## PF3D7_1461300 – 40S ribosomal protein S28e, putative, Plasmodium falciparum

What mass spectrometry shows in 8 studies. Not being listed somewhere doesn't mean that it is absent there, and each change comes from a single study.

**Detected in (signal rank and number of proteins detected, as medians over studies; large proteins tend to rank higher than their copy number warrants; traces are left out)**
asexual blood stage (Plasmodium falciparum with Homo sapiens)  no. 110 of 5900 (1 study)
cultured cells  no. 130 of 3800 (2 studies, 83 to 170)
stage V gametocytes  no. 130 of 2300 (1 study)
cultured cells (Plasmodium falciparum with Homo sapiens)  no. 260 of 2500 (1 study)
gametocytes  no. 470 of 4300 (1 study)

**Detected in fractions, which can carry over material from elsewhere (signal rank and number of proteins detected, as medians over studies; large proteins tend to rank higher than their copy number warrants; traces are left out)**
gametocytes, 45-60% sucrose fraction  no. 390 of 1700 (1 study)

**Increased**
DPL deletion vs wild type, day 9 — Plasmodium falciparum IGP2 gametocytes in cultured human red blood cells — 2.6x (n=4)

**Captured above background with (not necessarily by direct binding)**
PfAP2-P-3HA pull-down vs control pull-down — anti-HA immunoprecipitates from Plasmodium falciparum DiCre clone II3 parasites in human erythrocytes at 16 h post-invasion — 2.6x (n=3)
HA-tagged CyRPA pull-down vs untagged control, both DSP crosslinked — anti-HA immunoprecipitates from saponin-lysed Plasmodium falciparum 3D7 schizonts grown in human erythrocytes — quantified only in CyRPA DSP (n=3)